**C2H11orf58 Small acidic protein in Sus scrofa**

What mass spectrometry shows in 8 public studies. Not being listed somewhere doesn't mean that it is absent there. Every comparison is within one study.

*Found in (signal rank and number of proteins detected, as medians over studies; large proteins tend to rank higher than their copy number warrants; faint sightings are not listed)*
right atrium; no. 1500 of 5200 (1 study)
right ventricle; no. 1500 of 5000 (1 study)
left ventricle; no. 1700 of 5000 (1 study)
left atrium; no. 1800 of 5200 (1 study)
lung; no. 2200 of 4600 (1 study)
endometrium; no. 2500 of 5100 (1 study)
lung lower lobe; no. 2000 of 3200 (1 study)
lung; no. 2700 of 4200 (2 studies, 1600 to 3800)
liver; no. 3300 of 5600 (1 study)
anterior pituitary cells; no. 4000 of 6400 (1 study)